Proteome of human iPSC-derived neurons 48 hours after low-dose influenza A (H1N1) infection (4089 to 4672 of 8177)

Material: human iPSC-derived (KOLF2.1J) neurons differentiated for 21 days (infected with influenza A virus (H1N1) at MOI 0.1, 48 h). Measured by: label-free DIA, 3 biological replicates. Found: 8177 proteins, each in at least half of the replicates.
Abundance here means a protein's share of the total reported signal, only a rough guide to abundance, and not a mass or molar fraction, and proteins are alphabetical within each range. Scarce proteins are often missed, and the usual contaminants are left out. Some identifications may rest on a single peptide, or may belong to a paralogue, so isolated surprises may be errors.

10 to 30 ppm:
- AACS, Acetoacetyl-CoA synthetase
- AADAT, Kynurenine/alpha-aminoadipate aminotransferase, mitochondrial
- ABHD17C, Alpha/beta hydrolase domain-containing protein 17C
- ABHD5, 1-acylglycerol-3-phosphate O-acyltransferase ABHD5
- ACAP2, Arf-GAP with coiled-coil, ANK repeat and PH domain-containing protein 2
- ACBD6, Acyl-CoA-binding domain-containing protein 6
- ACVR1B, Activin receptor type-1B
- ADCY6, Adenylate cyclase type 6
- AHCTF1, Protein ELYS
- AHDC1, Transcription factor Gibbin
- AK4, Adenylate kinase 4, mitochondrial
- AK5, Adenylate kinase isoenzyme 5
- AKAP1, A-kinase anchor protein 1, mitochondrial
- AKAP10, A-kinase anchor protein 10, mitochondrial
- ALG11, GDP-Man:Man(3)GlcNAc(2)-PP-Dol alpha-1,2-mannosyltransferase
- ALG3, Dol-P-Man:Man(5)GlcNAc(2)-PP-Dol alpha-1,3-mannosyltransferase
- AMN1, Protein AMN1 homolog
- ANAPC2, Anaphase-promoting complex subunit 2
- ANAPC5, Anaphase-promoting complex subunit 5
- ANKLE2, Ankyrin repeat and LEM domain-containing protein 2
- ANKRD13B/ANKRD13D, Ankyrin repeat domain-containing protein 13B
- ANO10, Anoctamin-10
- ANO8, Anoctamin-8
- AP4S1, AP-4 complex subunit sigma-1
- APC, Adenomatous polyposis coli protein
- APC2, Adenomatous polyposis coli protein 2
- AQR, RNA helicase aquarius
- ARFIP2, Arfaptin-2
- ARHGAP18, Rho GTPase-activating protein 18
- ARHGAP23, Rho GTPase-activating protein 23
- ARHGAP33, Rho GTPase-activating protein 33
- ARHGAP44, Rho GTPase-activating protein 44
- ARHGEF4, Rho guanine nucleotide exchange factor 4
- ARL5A/ARL5B, ADP-ribosylation factor-like protein 5A
- ARL5B, ADP-ribosylation factor-like protein 5B
- ARL6IP4, ADP-ribosylation factor-like protein 6-interacting protein 4
- ASAP2, Arf-GAP with SH3 domain, ANK repeat and PH domain-containing protein 2
- ATG101, Autophagy-related protein 101
- ATG13, Autophagy-related protein 13
- ATG16L1, Autophagy-related protein 16-1
- ATG5, Autophagy protein 5
- ATP13A2, Polyamine-transporting ATPase 13A2
- ATP5PF, ATP synthase peripheral stalk subunit F6, mitochondrial
- ATP7A, Copper-transporting ATPase 1
- ATRN, Attractin
- ATXN2, Ataxin-2
- BCAP29, B-cell receptor-associated protein 29
- BCHE, Cholinesterase
- BIRC6, Dual E2 ubiquitin-conjugating enzyme/E3 ubiquitin-protein ligase BIRC6
- BLTP3A, Bridge-like lipid transfer protein family member 3A
- BMERB1, bMERB domain-containing protein 1
- BMS1, Ribosome biogenesis protein BMS1 homolog
- BOP1, Ribosome biogenesis protein BOP1
- BPTF, Nucleosome-remodeling factor subunit BPTF
- BRI3BP, BRI3-binding protein
- BRINP3, BMP/retinoic acid-inducible neural-specific protein 3
- BRK1, Protein BRICK1
- BTBD8, BTB/POZ domain-containing protein 8
- BTN2A1, Butyrophilin subfamily 2 member A1
- CACNG4, Voltage-dependent calcium channel gamma-4 subunit
- CAMK4, Calcium/calmodulin-dependent protein kinase type IV
- CBLN1, Cerebellin-1
- CCDC134, Coiled-coil domain-containing protein 134
- CCM2, Cerebral cavernous malformations 2 protein
- CD55, Complement decay-accelerating factor
- CDC123, Translation initiation factor eIF2 assembly protein
- CDC27, Cell division cycle protein 27 homolog
- CDC42BPA, Serine/threonine-protein kinase MRCK alpha
- CDH10, Cadherin-10
- CDK1, Cyclin-dependent kinase 1
- CDK12, Cyclin-dependent kinase 12
- CDK5RAP3, CDK5 regulatory subunit-associated protein 3
- CDK6, Cyclin-dependent kinase 6
- CDK7, Cyclin-dependent kinase 7
- CDKAL1, Threonylcarbamoyladenosine tRNA methylthiotransferase
- CEBPZ, CCAAT/enhancer-binding protein zeta
- CFAP298, Cilia- and flagella-associated protein 298
- CFAP410, Cilia- and flagella-associated protein 410
- CGGBP1, CGG triplet repeat-binding protein 1
- CHD7, Chromodomain-helicase-DNA-binding protein 7
- CHKA, Choline kinase alpha
- CHMP2B, Charged multivesicular body protein 2b
- CHP1, Calcineurin B homologous protein 1
- CHRNA4, Neuronal acetylcholine receptor subunit alpha-4
- CHUK, Inhibitor of nuclear factor kappa-B kinase subunit alpha
- CIAO2A, Cytosolic iron-sulfur assembly component 2A
- CIAO2B, Cytosolic iron-sulfur assembly component 2B
- CLCN5, H(+)/Cl(-) exchange transporter 5
- CNOT11, CCR4-NOT transcription complex subunit 11
- CNOT9, CCR4-NOT transcription complex subunit 9
- CNTN4, Contactin-4
- COG1, Conserved oligomeric Golgi complex subunit 1
- COG4, Conserved oligomeric Golgi complex subunit 4
- COG5, Conserved oligomeric Golgi complex subunit 5
- COIL, Coilin
- COL26A1, Collagen alpha-1(XXVI) chain
- COMMD3, COMM domain-containing protein 3
- COQ5, 2-methoxy-6-polyprenyl-1,4-benzoquinol methylase, mitochondrial
- COQ6, Ubiquinone biosynthesis monooxygenase COQ6, mitochondrial
- CPEB2, Cytoplasmic polyadenylation element-binding protein 2
- CPLX1, Complexin-1
- CPNE4, Copine-4
- CPPED1, Serine/threonine-protein phosphatase CPPED1
- CRADD, Death domain-containing protein CRADD
- CREB1/ATF1, Cyclic AMP-responsive element-binding protein 1
- CSTF2/CSTF2T, Cleavage stimulation factor subunit 2
- CSTPP1, Centriolar satellite-associated tubulin polyglutamylase complex regulator 1
- CTCF, Transcriptional repressor CTCF
- CTTNBP2, Cortactin-binding protein 2
- CTU2, Cytoplasmic tRNA 2-thiolation protein 2
- CUL7, Cullin-7
- CWF19L1, CWF19-like protein 1
- CYB561, Transmembrane ascorbate-dependent reductase CYB561
- CYB5R4, Cytochrome b5 reductase 4
- DACT3, Dapper homolog 3
- DBR1, Lariat debranching enzyme
- DCP2, m7GpppN-mRNA hydrolase
- DCPS, m7GpppX diphosphatase
- DCUN1D5, DCN1-like protein 5
- DDB2, DNA damage-binding protein 2
- DDX24, ATP-dependent RNA helicase DDX24
- DDX47, Probable ATP-dependent RNA helicase DDX47
- DDX49, Probable ATP-dependent RNA helicase DDX49
- DDX50, ATP-dependent RNA helicase DDX50
- DDX52, Probable ATP-dependent RNA helicase DDX52
- DECR1, 2,4-dienoyl-CoA reductase [(3E)-enoyl-CoA-producing], mitochondrial
- DEGS1, Sphingolipid delta(4)-desaturase DES1
- DENND4B, DENN domain-containing protein 4B
- DERA, Deoxyribose-phosphate aldolase
- DERL2, Derlin-2
- DHRS1, Dehydrogenase/reductase SDR family member 1
- DHRS11, Dehydrogenase/reductase SDR family member 11
- DHRS13, Dehydrogenase/reductase SDR family member 13
- DHX16, Pre-mRNA-splicing factor ATP-dependent RNA helicase DHX16
- DIDO1, Death-inducer obliterator 1
- DIP2A, Disco-interacting protein 2 homolog A
- DLG1, Disks large homolog 1
- DMAP1, DNA methyltransferase 1-associated protein 1
- DMWD, Dystrophia myotonica WD repeat-containing protein
- DNAJB12, DnaJ homolog subfamily B member 12
- DOP1B, Protein DOP1B
- DPP6, A-type potassium channel modulatory protein DPP6
- DUS2, tRNA-dihydrouridine(20) synthase [NAD(P)+]-like
- DUSP23, Dual specificity protein phosphatase 23
- DYM, Dymeclin
- DYRK1B, Dual specificity tyrosine-phosphorylation-regulated kinase 1B
- EBAG9, Receptor-binding cancer antigen expressed on SiSo cells
- EIF1AD, Probable RNA-binding protein EIF1AD
- EIF4E3, Eukaryotic translation initiation factor 4E type 3
- ELAC2, Zinc phosphodiesterase ELAC protein 2
- ELAPOR2, Endosome/lysosome-associated apoptosis and autophagy regulator family member 2
- ELMO1, Engulfment and cell motility protein 1
- ELOVL4, Very long chain fatty acid elongase 4
- EMG1, Ribosomal RNA small subunit methyltransferase NEP1
- ENGASE, Cytosolic endo-beta-N-acetylglucosaminidase
- EPHA4, Ephrin type-A receptor 4
- EPHA5/EPHB4/EPHA8, Ephrin type-A receptor 5
- ERCC2, General transcription and DNA repair factor IIH helicase subunit XPD
- ERGIC2, Endoplasmic reticulum-Golgi intermediate compartment protein 2
- EXOSC9, Exosome complex component RRP45
- FAM114A2, Protein FAM114A2
- FAM120A, Constitutive coactivator of PPAR-gamma-like protein 1
- FAM20B, Glycosaminoglycan xylosylkinase
- FAM210B, Protein FAM210B, mitochondrial
- FAM91A1, Protein FAM91A1
- FAR2, Fatty acyl-CoA reductase 2
- FARS2, Phenylalanine--tRNA ligase, mitochondrial
- FASTKD2, FAST kinase domain-containing protein 2, mitochondrial
- FASTKD5, FAST kinase domain-containing protein 5, mitochondrial
- FBXL19, F-box/LRR-repeat protein 19
- FBXO21, F-box only protein 21
- FBXW2, F-box/WD repeat-containing protein 2
- FBXW9, F-box/WD repeat-containing protein 9
- FCHSD1, F-BAR and double SH3 domains protein 1
- FHIT, Bis(5'-adenosyl)-triphosphatase
- FIG4, Polyphosphoinositide phosphatase
- FKBP15, FK506-binding protein 15
- FLVCR1, Choline/ethanolamine transporter FLVCR1
- FLYWCH1/FLYWCH2, FLYWCH-type zinc finger-containing protein 1
- FNDC3A, Fibronectin type-III domain-containing protein 3A
- FOXK1/FOXK2, Forkhead box protein K1
- FRMD4B, FERM domain-containing protein 4B
- FUBP3, Far upstream element-binding protein 3
- FUNDC1, FUN14 domain-containing protein 1
- FUT8, Alpha-(1,6)-fucosyltransferase
- FZD2/FZD7, Frizzled-2
- GABRG2, Gamma-aminobutyric acid receptor subunit gamma-2
- GALNT13/GALNT1, Polypeptide N-acetylgalactosaminyltransferase 13
- GALT, Galactose-1-phosphate uridylyltransferase
- GAREM1, GRB2-associated and regulator of MAPK protein 1
- GAREM2, GRB2-associated and regulator of MAPK protein 2
- GCAT, 2-amino-3-ketobutyrate coenzyme A ligase, mitochondrial
- GDPGP1, GDP-D-glucose phosphorylase 1
- GFM2, Ribosome-releasing factor 2, mitochondrial
- GIT2, ARF GTPase-activating protein GIT2
- GLIPR2, Golgi-associated plant pathogenesis-related protein 1
- GLTP, Glycolipid transfer protein
- GNG12, Guanine nucleotide-binding protein G(I)/G(S)/G(O) subunit gamma-12
- GNG4, Guanine nucleotide-binding protein G(I)/G(S)/G(O) subunit gamma-4
- GNPAT, Dihydroxyacetone phosphate acyltransferase
- GPCPD1, Glycerophosphocholine phosphodiesterase GPCPD1
- GPKOW, G-patch domain and KOW motifs-containing protein
- GPN1, GPN-loop GTPase 1
- GPR107, Protein GPR107
- GPRASP2, G-protein coupled receptor-associated sorting protein 2
- GPSM2, G-protein-signaling modulator 2
- GPT2, Alanine aminotransferase 2
- GPX7, Glutathione peroxidase 7
- GRAMD4, GRAM domain-containing protein 4
- GREB1, Protein GREB1
- GRIA3, Glutamate receptor 3
- GRIK2, Glutamate receptor ionotropic, kainate 2
- GTF3C2, General transcription factor 3C polypeptide 2
- GTF3C3, General transcription factor 3C polypeptide 3
- GUCY1A2, Guanylate cyclase soluble subunit alpha-2
- GUF1, Translation factor GUF1, mitochondrial
- HDAC3, Histone deacetylase 3
- HDAC4, Histone deacetylase 4
- HEATR3, HEAT repeat-containing protein 3
- HEATR5B, HEAT repeat-containing protein 5B
- HERC2, E3 ubiquitin-protein ligase HERC2
- HIF1AN, Hypoxia-inducible factor 1-alpha inhibitor
- HLA-G, HLA class I histocompatibility antigen, alpha chain G
- HMBS, Porphobilinogen deaminase
- HMGCL, Hydroxymethylglutaryl-CoA lyase, mitochondrial
- HOMER3, Homer protein homolog 3
- HS2ST1, Heparan sulfate 2-O-sulfotransferase 1
- HS6ST1/HS6ST3, Heparan-sulfate 6-O-sulfotransferase 1
- HSP90AA4P, Putative heat shock protein HSP 90-alpha A4
- IBA57, Iron-sulfur cluster assembly factor IBA57, mitochondrial
- IGF1R, Insulin-like growth factor 1 receptor
- IMP3, U3 small nucleolar ribonucleoprotein protein IMP3
- INTS11, Integrator complex subunit 11
- IPO11, Importin-11
- IPO8, Importin-8
- IQGAP1, Ras GTPase-activating-like protein IQGAP1
- ITCH, E3 ubiquitin-protein ligase Itchy homolog
- JAG2, Protein jagged-2
- JAKMIP1, Janus kinase and microtubule-interacting protein 1
- JAM2, Junctional adhesion molecule B
- KCNAB2, Voltage-gated potassium channel subunit beta-2
- KCNH2/KCNH6, Voltage-gated inwardly rectifying potassium channel KCNH2
- KCNMA1, Calcium-activated potassium channel subunit alpha-1
- KCTD10, BTB/POZ domain-containing adapter for CUL3-mediated RhoA degradation protein 3
- KCTD21/KCTD1, BTB/POZ domain-containing protein KCTD21
- KDM4B, Lysine-specific demethylase 4B
- KIAA1549, UPF0606 protein KIAA1549
- KIRREL3, Kin of IRRE-like protein 3
- KIT, Mast/stem cell growth factor receptor Kit
- KLHL26, Kelch-like protein 26
- KRR1, KRR1 small subunit processome component homolog
- KRTCAP2, Dolichyl-diphosphooligosaccharide--protein glycosyltransferase subunit KCP2
- KTI12, Protein KTI12 homolog
- LAMC1, Laminin subunit gamma-1
- LARP6, La-related protein 6
- LARP7, La-related protein 7
- LDB3, LIM domain-binding protein 3
- LEMD3, Inner nuclear membrane protein Man1
- LIMA1, LIM domain and actin-binding protein 1
- LIMK2, LIM domain kinase 2
- LRCH4, Leucine-rich repeat and calponin homology domain-containing protein 4
- LRFN3, Leucine-rich repeat and fibronectin type-III domain-containing protein 3
- LRRC14, Leucine-rich repeat-containing protein 14
- LRRC8D, Volume-regulated anion channel subunit LRRC8D
- LRWD1, Leucine-rich repeat and WD repeat-containing protein 1
- LSG1, Large subunit GTPase 1 homolog
- LTN1, E3 ubiquitin-protein ligase listerin
- LY6H, Lymphocyte antigen 6H
- LZTS1, Leucine zipper putative tumor suppressor 1
- MACO1, Macoilin
- MAEA, E3 ubiquitin-protein transferase MAEA
- MAK16, Protein MAK16 homolog
- MAN2B1, Lysosomal alpha-mannosidase
- MAN2B2, Epididymis-specific alpha-mannosidase
- MANBA, Beta-mannosidase
- MAP3K7, Mitogen-activated protein kinase kinase kinase 7
- MAP7D3, MAP7 domain-containing protein 3
- MAPDA, N6-Methyl-AMP deaminase
- MAPK11, Mitogen-activated protein kinase 11
- MAPK7, Mitogen-activated protein kinase 7
- MAPK8IP1, C-Jun-amino-terminal kinase-interacting protein 1
- MARK4, MAP/microtubule affinity-regulating kinase 4
- MBOAT2, Membrane-bound glycerophospholipid O-acyltransferase 2
- MCAT, Malonyl-CoA-acyl carrier protein transacylase, mitochondrial
- MCF2L, Guanine nucleotide exchange factor DBS
- MDK, Midkine
- MDP1, Magnesium-dependent phosphatase 1
- MEAF6, Chromatin modification-related protein MEAF6
- METTL5, rRNA N(6)-adenosine-methyltransferase METTL5
- MFAP1, Microfibrillar-associated protein 1
- MICU3, Calcium uptake protein 3, mitochondrial
- MIEF1, Mitochondrial dynamics protein MIEF1
- MIEN1, Migration and invasion enhancer 1
- MKRN2, E3 ubiquitin-protein ligase makorin-2
- MON1B, Vacuolar fusion protein MON1 homolog B
- MORF4L1, Mortality factor 4-like protein 1
- MORF4L2, Mortality factor 4-like protein 2
- MRPL12, Large ribosomal subunit protein bL12m
- MRPL49, Large ribosomal subunit protein mL49
- MRPL53, Large ribosomal subunit protein mL53
- MRPL57, Large ribosomal subunit protein mL63
- MRPS12, Small ribosomal subunit protein uS12m
- MSRA, Mitochondrial peptide methionine sulfoxide reductase
- MSRB2, Methionine-R-sulfoxide reductase B2, mitochondrial
- MT-ND3, NADH-ubiquinone oxidoreductase chain 3
- MTIF3, Translation initiation factor IF-3, mitochondrial
- MTMR14, Phosphatidylinositol-3,5-bisphosphate 3-phosphatase MTMR14
- MTMR3, Phosphatidylinositol-3,5-bisphosphate 3-phosphatase MTMR3
- MTPAP, Poly(A) RNA polymerase, mitochondrial
- N4BP1, NEDD4-binding protein 1
- NAA20, N-alpha-acetyltransferase 20
- NABP2, SOSS complex subunit B1
- NAV3, Neuron navigator 3
- NCEH1, Neutral cholesterol ester hydrolase 1
- NCKIPSD, NCK-interacting protein with SH3 domain
- NDRG2, Protein NDRG2
- NDUFA1, NADH dehydrogenase [ubiquinone] 1 alpha subcomplex subunit 1
- NDUFAF5, Arginine-hydroxylase NDUFAF5, mitochondrial
- NDUFB11, NADH dehydrogenase [ubiquinone] 1 beta subcomplex subunit 11, mitochondrial
- NDUFV3, NADH dehydrogenase [ubiquinone] flavoprotein 3, mitochondrial
- NEB/NEBL, Nebulin
- NEFH, Neurofilament heavy polypeptide
- NEK7, Serine/threonine-protein kinase Nek7
- NEK9, Serine/threonine-protein kinase Nek9
- NFU1, NFU1 iron-sulfur cluster scaffold homolog, mitochondrial
- NFXL1, NF-X1-type zinc finger protein NFXL1
- NIPBL, Nipped-B-like protein
- NLE1, Notchless protein homolog 1
- NME7, Nucleoside diphosphate kinase homolog 7
- NOC2L, Nucleolar complex protein 2 homolog
- NOL6, Nucleolar protein 6
- NOP10, H/ACA ribonucleoprotein complex subunit 3
- NOP9, Nucleolar protein 9
- NPC1, NPC intracellular cholesterol transporter 1
- NPEPL1, Probable aminopeptidase NPEPL1
- NPM3, Nucleoplasmin-3
- NPR2, Atrial natriuretic peptide receptor 2
- NR6A1, Nuclear receptor subfamily 6 group A member 1
- NSA2, Ribosome biogenesis protein NSA2 homolog
- NSD2, Histone-lysine N-methyltransferase NSD2
- NTRK3/NTRK2, NT-3 growth factor receptor
- NUCB1, Nucleobindin-1
- NUDT10, Diphosphoinositol polyphosphate phosphohydrolase 3-alpha
- NUMB, Protein numb homolog
- NUP58, Nucleoporin p58/p45
- NUP62, Nuclear pore glycoprotein p62
- OARD1, ADP-ribose glycohydrolase OARD1
- OLFM2, Noelin-2
- OSBPL10, Oxysterol-binding protein-related protein 10
- OSCP1, Protein OSCP1
- OTUD4, OTU domain-containing protein 4
- OTUD6B, Deubiquitinase OTUD6B
- OXSM, 3-oxoacyl-[acyl-carrier-protein] synthase, mitochondrial
- P4HTM, Transmembrane prolyl 4-hydroxylase
- PACC1, Proton-activated chloride channel
- PALD1, Paladin
- PALM2AKAP2, PALM2-AKAP2 fusion protein
- PANK3/PANK2, Pantothenate kinase 3
- PARG, Poly(ADP-ribose) glycohydrolase
- PATL1, Protein PAT1 homolog 1
- PATZ1, POZ-, AT hook-, and zinc finger-containing protein 1
- PBLD, Phenazine biosynthesis-like domain-containing protein
- PBX2/PBX3/PBX1, Pre-B-cell leukemia transcription factor 2
- PCBD2, Pterin-4-alpha-carbinolamine dehydratase 2
- PCDHB5, Protocadherin beta-5
- PCP4, Calmodulin regulator protein PCP4
- PDCD4, Programmed cell death protein 4
- PDK3, [Pyruvate dehydrogenase (acetyl-transferring)] kinase isozyme 3, mitochondrial
- PDS5A, Sister chromatid cohesion protein PDS5 homolog A
- PDZD11, PDZ domain-containing protein 11
- PEG10, Retrotransposon-derived protein PEG10
- PEX16, Peroxisomal membrane protein PEX16
- PFDN5, Prefoldin subunit 5
- PGAP4, GPI-N-acetylgalactosamine transferase PGAP4
- PGS1, CDP-diacylglycerol--glycerol-3-phosphate 3-phosphatidyltransferase, mitochondrial
- PHC2, Polyhomeotic-like protein 2
- PHKB, Phosphorylase b kinase regulatory subunit beta
- PLCH2, 1-phosphatidylinositol 4,5-bisphosphate phosphodiesterase eta-2
- PLEKHJ1, Pleckstrin homology domain-containing family J member 1
- PLOD1, Procollagen-lysine,2-oxoglutarate 5-dioxygenase 1
- PMEL, Melanocyte protein PMEL
- PNKP, Bifunctional polynucleotide phosphatase/kinase
- PNO1, RNA-binding protein PNO1
- POLG, DNA polymerase subunit gamma-1
- POLR1A, DNA-directed RNA polymerase I subunit RPA1
- POLR1B, DNA-directed RNA polymerase I subunit RPA2
- POLR1D, DNA-directed RNA polymerases I and III subunit RPAC2
- POLR1F, DNA-directed RNA polymerase I subunit RPA43
- POLR2G, DNA-directed RNA polymerase II subunit RPB7
- POLR2L, DNA-directed RNA polymerases I, II, and III subunit RPABC5
- POP1, Ribonucleases P/MRP protein subunit POP1
- PPIE, Peptidyl-prolyl cis-trans isomerase E
- PPIP5K1, Inositol hexakisphosphate and diphosphoinositol-pentakisphosphate kinase 1
- PPP1R1C, Protein phosphatase 1 regulatory subunit 1C
- PPP1R2, Protein phosphatase inhibitor 2
- PPP1R3D, Protein phosphatase 1 regulatory subunit 3D
- PRPF39, Pre-mRNA-processing factor 39
- PRR3, Proline-rich protein 3
- PRSS12, Neurotrypsin
- PSEN2, Presenilin-2
- PSME1, Proteasome activator complex subunit 1
- PSMG3, Proteasome assembly chaperone 3
- PTP4A3, Protein tyrosine phosphatase type IVA 3
- PTPMT1, Phosphatidylglycerophosphatase and protein-tyrosine phosphatase 1
- PTPRT, Receptor-type tyrosine-protein phosphatase T
- PUM2, Pumilio homolog 2
- PURG, Purine-rich element-binding protein gamma
- PUS7, Pseudouridylate synthase 7 homolog
- PXK, PX domain-containing protein kinase-like protein
- RAB15, Ras-related protein Rab-15
- RAB39A, Ras-related protein Rab-39A
- RAB3IP, Rab-3A-interacting protein
- RABEPK, Rab9 effector protein with kelch motifs
- RALGPS2, Ras-specific guanine nucleotide-releasing factor RalGPS2
- RASA2, Ras GTPase-activating protein 2
- RBFA, Putative ribosome-binding factor A, mitochondrial
- RBM33, RNA-binding protein 33
- RBMS1, RNA-binding motif, single-stranded-interacting protein 1
- RCC1L, RCC1-like G exchanging factor-like protein
- RCL1, RNA 3'-terminal phosphate cyclase-like protein
- REEP6, Receptor expression-enhancing protein 6
- RFC3, Replication factor C subunit 3
- RFX2/RFX1/RFX3, DNA-binding protein RFX2
- RGL2, Ral guanine nucleotide dissociation stimulator-like 2
- RGPD3/RGPD4, RanBP2-like and GRIP domain-containing protein 3
- RGS10, Regulator of G-protein signaling 10
- RGS17, Regulator of G-protein signaling 17
- RIDA, 2-iminobutanoate/2-iminopropanoate deaminase
- RIMS4, Regulating synaptic membrane exocytosis protein 4
- RNF114, E3 ubiquitin-protein ligase RNF114
- RNF123, E3 ubiquitin-protein ligase RNF123
- ROMO1, Reactive oxygen species modulator 1
- RPP30, Ribonuclease P protein subunit p30
- RPP40, Ribonuclease P protein subunit p40
- RPUSD3, Mitochondrial mRNA pseudouridine synthase RPUSD3
- RRM2B, Ribonucleoside-diphosphate reductase subunit M2 B
- RSF1, Remodeling and spacing factor 1
- RSPRY1, RING finger and SPRY domain-containing protein 1
- RSRC2, Arginine/serine-rich coiled-coil protein 2
- RWDD4, RWD domain-containing protein 4
- SAAL1, Protein SAAL1
- SBF2, Myotubularin-related protein 13
- SCAF4, SR-related and CTD-associated factor 4
- SCAP, Sterol regulatory element-binding protein cleavage-activating protein
- SCG3, Secretogranin-3
- SCN2A, Sodium channel protein type 2 subunit alpha
- SCN2B, Sodium channel regulatory subunit beta-2
- SCN9A, Sodium channel protein type 9 subunit alpha
- SDAD1, Protein SDA1 homolog
- SDHD, Succinate dehydrogenase [ubiquinone] cytochrome b small subunit, mitochondrial
- SDSL, Serine dehydratase-like
- SELENBP1, Methanethiol oxidase
- SENP3, Sentrin-specific protease 3
- SENP8, Sentrin-specific protease 8
- SEPTIN4, Septin-4
- SERAC1, Protein SERAC1
- SERPINE2, Glia-derived nexin
- SHANK1, SH3 and multiple ankyrin repeat domains protein 1
- SLC12A9, Solute carrier family 12 member 9
- SLC16A2, Monocarboxylate transporter 8
- SLC16A3, Monocarboxylate transporter 4
- SLC25A40, Mitochondrial glutathione transporter SLC25A40
- SLC25A51, Mitochondrial nicotinamide adenine dinucleotide transporter SLC25A51
- SLC35B1, Solute carrier family 35 member B1
- SLC4A7, Sodium bicarbonate cotransporter 3
- SLC52A2/SLC52A1, Solute carrier family 52, riboflavin transporter, member 2
- SLC5A3, Sodium/myo-inositol cotransporter
- SLC66A2, Solute carrier family 66 member 2
- SLC6A8, Sodium- and chloride-dependent creatine transporter 1
- SLC7A14, Solute carrier family 7 member 14
- SLC9A1, Sodium/hydrogen exchanger 1
- SLIT2, Slit homolog 2 protein
- SLMAP, Sarcolemmal membrane-associated protein
- SMARCA1, SWI/SNF-related matrix-associated actin-dependent regulator of chromatin subfamily A member 1
- SMARCC1, SWI/SNF complex subunit SMARCC1
- SMCR8, Guanine nucleotide exchange protein SMCR8
- SMDT1, Essential MCU regulator, mitochondrial
- SMG1, Serine/threonine-protein kinase SMG1
- SMPD1, Sphingomyelin phosphodiesterase
- SNRPC, U1 small nuclear ribonucleoprotein C
- SNTB2, Beta-2-syntrophin
- SNX11, Sorting nexin-11
- SNX29, Sorting nexin-29
- SPAG7, Sperm-associated antigen 7
- SPINT2, Kunitz-type protease inhibitor 2
- SPPL2B, Signal peptide peptidase-like 2B
- SPRY4, Protein sprouty homolog 4
- SSU72, RNA polymerase II subunit A C-terminal domain phosphatase SSU72
- ST7, Suppressor of tumorigenicity 7 protein
- ST8SIA1, Alpha-N-acetylneuraminide alpha-2,8-sialyltransferase
- STAG2/STAG1, Cohesin subunit SA-2
- STIM1, Stromal interaction molecule 1
- STS, Steryl-sulfatase
- STX16, Syntaxin-16
- STX18, Syntaxin-18
- SUGP1, SURP and G-patch domain-containing protein 1
- SUN1, SUN domain-containing protein 1
- SUSD2, Sushi domain-containing protein 2
- SYNE2, Nesprin-2
- SYNJ2BP, Synaptojanin-2-binding protein
- TATDN1, Deoxyribonuclease TATDN1
- TAX1BP3, Tax1-binding protein 3
- TBC1D23, TBC1 domain family member 23
- TBC1D5, TBC1 domain family member 5
- TBK1, Serine/threonine-protein kinase TBK1
- TBL1X/TBL1Y/TBL1XR1, F-box-like/WD repeat-containing protein TBL1X
- TBL3, Transducin beta-like protein 3
- TDG, G/T mismatch-specific thymine DNA glycosylase
- TERF2, Telomeric repeat-binding factor 2
- TEX2, Testis-expressed protein 2
- TGFBR1, TGF-beta receptor type-1
- TIMM13, Mitochondrial import inner membrane translocase subunit Tim13
- TIMM21, Mitochondrial import inner membrane translocase subunit Tim21
- TIMM29, Mitochondrial import inner membrane translocase subunit Tim29
- TLE5, TLE family member 5
- TMCC1, Transmembrane and coiled-coil domains protein 1
- TMEM120A, Transmembrane protein 120A
- TMEM121B, Transmembrane protein 121B
- TMEM147, BOS complex subunit TMEM147
- TMEM169, Transmembrane protein 169
- TMEM177, Transmembrane protein 177
- TMEM181, Transmembrane protein 181
- TMEM200A, Transmembrane protein 200A
- TMEM222, Transmembrane protein 222
- TMEM68, DGAT1/2-independent enzyme synthesizing storage lipids
- TMEM94, Transmembrane protein 94
- TMPPE, Transmembrane protein with metallophosphoesterase domain
- TMTC3, Protein O-mannosyl-transferase TMTC3
- TPBGL, Trophoblast glycoprotein-like
- TRAF2, TNF receptor-associated factor 2
- TRAF3, TNF receptor-associated factor 3
- TRIM21, E3 ubiquitin-protein ligase TRIM21
- TRIM24, Transcription intermediary factor 1-alpha
- TRIM26, Tripartite motif-containing protein 26
- TRIM33, E3 ubiquitin-protein ligase TRIM33
- TRIM67/TRIM9, Tripartite motif-containing protein 67
- TRIOBP, TRIO and F-actin-binding protein
- TRIP4, Activating signal cointegrator 1
- TRMT11, tRNA (guanine(10)-N(2))-methyltransferase TRMT11
- TRMT5, tRNA (guanine(37)-N(1))-methyltransferase
- TRMT6, tRNA (adenine(58)-N(1))-methyltransferase non-catalytic subunit TRM6
- TST, Thiosulfate sulfurtransferase
- TTC9B, Tetratricopeptide repeat protein 9B
- TUBGCP2, Gamma-tubulin complex component 2
- TUT7, Terminal uridylyltransferase 7
- UBE2E1, Ubiquitin-conjugating enzyme E2 E1
- UBE2H, Ubiquitin-conjugating enzyme E2 H
- UBE3C, Ubiquitin-protein ligase E3C
- UBL3, Ubiquitin-like protein 3
- UBL5, Ubiquitin-like protein 5
- UBQLN1, Ubiquilin-1
- UBQLN2, Ubiquilin-2
- UBR3, E3 ubiquitin-protein ligase UBR3
- ULK1, Serine/threonine-protein kinase ULK1
- UQCC2, Ubiquinol-cytochrome c reductase complex assembly factor 2
- UQCRH, Cytochrome b-c1 complex subunit 6, mitochondrial
- UTP20, Small subunit processome component 20 homolog
- UTP4, U3 small nucleolar RNA-associated protein 4 homolog
- VASH1, Tubulinyl-Tyr carboxypeptidase 1
- VTI1B, Vesicle transport through interaction with t-SNAREs homolog 1B
- WARS2, Tryptophan--tRNA ligase, mitochondrial
- WASF2, Actin-binding protein WASF2
- WDR36, WD repeat-containing protein 36
- WDR54, WD repeat-containing protein 54
- WDR91, WD repeat-containing protein 91
- WDSUB1, WD repeat, SAM and U-box domain-containing protein 1
- WWP1/WWP2, NEDD4-like E3 ubiquitin-protein ligase WWP1
- XIAP, E3 ubiquitin-protein ligase XIAP
- XPO4, Exportin-4
- YRDC, Threonylcarbamoyl-AMP synthase
- YTHDF2, YTH domain-containing family protein 2
- ZBTB8OS, Protein archease
- ZC3H11A/ZC3H11B, Zinc finger CCCH domain-containing protein 11A
- ZC3HAV1L, Zinc finger CCCH-type antiviral protein 1-like
- ZC3HC1, Zinc finger C3HC-type protein 1
- ZDHHC4, Palmitoyltransferase ZDHHC4
- ZDHHC5, Palmitoyltransferase ZDHHC5
- ZER1, Protein zer-1 homolog
- ZNF512B, Zinc finger protein 512B
- ZNF532, Zinc finger protein 532
- ZNF598, E3 ubiquitin-protein ligase ZNF598
- ZNF768, Zinc finger protein 768
- ZPR1, Zinc finger protein ZPR1
- ZYG11B, Protein zyg-11 homolog B